# TG 14:0_16:1_16:1

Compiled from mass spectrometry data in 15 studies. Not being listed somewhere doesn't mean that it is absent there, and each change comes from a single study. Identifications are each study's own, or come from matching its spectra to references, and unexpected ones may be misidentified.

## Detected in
  left ventricle (Homo sapiens)	2 studies
  Angus cells (Canis lupus familiaris)	1 study
  C2 cells (Canis lupus familiaris)	1 study
  CMT27 cells (Canis lupus familiaris)	1 study
  Moresco cells (Canis lupus familiaris)	1 study
  OSA8 cells (Canis lupus familiaris)	1 study
  Tyler1 cells (Canis lupus familiaris)	1 study
  Tyler2 cells (Canis lupus familiaris)	1 study
  skeletal muscle (Danio rerio)	1 study
  head (Drosophila melanogaster)	1 study
  HEK293 cells (Homo sapiens)	1 study
  22Rv1 cells (Homo sapiens)	1 study
  superior frontal grey matter (Homo sapiens)	1 study
  superior frontal white matter (Homo sapiens)	1 study
  superior parietal grey matter (Homo sapiens)	1 study
  superior parietal white matter (Homo sapiens)	1 study
  A375 cells (Homo sapiens)	1 study
  blood plasma (Homo sapiens)	1 study
  ear skin (Mus musculus)	1 study
  blood serum (Mus musculus)	1 study
  lung (Mus musculus)	1 study
  lung (Mus musculus with Mycobacterium tuberculosis)	1 study
  liver (Mus musculus)	1 study
  CD8+ T cells (Mus musculus)	1 study

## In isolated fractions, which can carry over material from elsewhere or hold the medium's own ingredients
  skeletal muscle, mitochondria (Mus musculus)	1 study

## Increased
  phosphoethanolamine (1 day) vs control medium [activated OT-I CD8+ T cells from mice expanded in culture]: 1.6x (n=5)
  phosphoethanolamine (3 days) vs control medium [activated OT-I CD8+ T cells from mice expanded in culture]: 1.9x (n=5)